ULBP1 UL16-binding protein 1 in Homo sapiens

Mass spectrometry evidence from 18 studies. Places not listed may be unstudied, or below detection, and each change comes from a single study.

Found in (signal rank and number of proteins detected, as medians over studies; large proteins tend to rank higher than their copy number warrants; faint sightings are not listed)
- HAP1 cells  rank 4400 of 7100 (4 studies, 4100 to 5000)
- fibroblasts (Homo sapiens with Human betaherpesvirus 5)  rank 4400 of 6900 (1 study)
- HEK293 cells  rank 5200 of 8400 (2 studies, 4700 to 5700)
- K562 cells  rank 4700 of 6900 (1 study)
- HFFF-TERT fibroblasts (Homo sapiens with Human betaherpesvirus 5)  rank 5000 of 7800 (1 study)

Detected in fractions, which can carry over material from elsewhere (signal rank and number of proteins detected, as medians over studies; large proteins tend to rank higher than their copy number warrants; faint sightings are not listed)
- Jurkat cells, SMA-resistant membranes  rank 310 of 1500 (1 study)

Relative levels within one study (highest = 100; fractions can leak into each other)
- bone cancer cell lines 100, endometrium cancer cell lines 88, soft tissue cancer cell lines 86, upper aerodigestive tract cancer cell lines 66, down to thyroid cancer cells 32

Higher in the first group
- gefitinib (48 h) vs untreated, both with BCL6 siRNA [human A431 epidermoid carcinoma cells]: 3.4x (n=3)
- 3D culture vs 2D adherent culture, control shGFP cells [human A673 Ewing sarcoma cells]: 1.8x (n=3)
- ancestral SARS-CoV-2 (7 days) vs UV-inactivated ancestral virus [human Calu-3 lung adenocarcinoma cells]: 1.8x (n=3)
- ancestral SARS-CoV-2 (7 days) vs not infected [human Calu-3 lung adenocarcinoma cells]: 1.9x (n=3)
- alpha variant SARS-CoV-2 (7 days) vs not infected [human Calu-3 lung adenocarcinoma cells]: 1.7x (n=3)
- auxin-induced UPF1 depletion (12 h) vs DMSO [human HCT116 cells with auxin-inducible degron-tagged UPF1]: 2.3x (n=3)
- auxin-induced UPF1 depletion (15 h) vs DMSO [human HCT116 cells with auxin-inducible degron-tagged UPF1]: 2.3x (n=5)
- auxin-induced UPF1 depletion (18 h) vs DMSO [human HCT116 cells with auxin-inducible degron-tagged UPF1]: 3.4x (n=5)
- auxin-induced UPF1 depletion (24 h) vs DMSO [human HCT116 cells with auxin-inducible degron-tagged UPF1]: 5.3x (n=4)
- doxycycline-induced SPG7 E409Q vs uninduced (DMSO) [human HEK cells with inducible His-tagged SPG7]: 1.5x (n=5)
- compound T (48 h) vs DMSO [human LNCaP cells]: 1.9x (n=3)

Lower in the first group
- BI03058451 (1 µM, 24 h) vs DMSO [human HEK293 cells]: 1.4x (n=3)
- ATPAF1, ATPAF2 and FMC1 triple knockout vs wild type [mitoplasts from human HEK293 cells]: 1.9x (n=2)
- CL1-5 cell line vs CL1-0 cell line [membrane proteins from human lung adenocarcinoma cell lines]: quantified only in CL1-0 (n=3)